**GCV3, Glycine cleavage system H protein in Candida albicans [Q5AKX1]**

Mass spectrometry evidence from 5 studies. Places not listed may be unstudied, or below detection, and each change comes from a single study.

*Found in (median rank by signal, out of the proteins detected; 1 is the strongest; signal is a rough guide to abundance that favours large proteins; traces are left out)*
  cultured cells | rank 240 of 3600 (3 studies, 240 to 830)
  bone marrow-derived macrophages (Mus musculus with Candida albicans) | rank 1200 of 9300 (1 study)

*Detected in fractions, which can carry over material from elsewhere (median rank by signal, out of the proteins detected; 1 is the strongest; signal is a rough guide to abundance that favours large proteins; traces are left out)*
  cultured cells, mitochondria | rank 220 of 2000 (1 study)

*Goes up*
  Candida albicans SC5314 cells; YNB-NAG vs YNB minimal medium: 2.3x (n=4)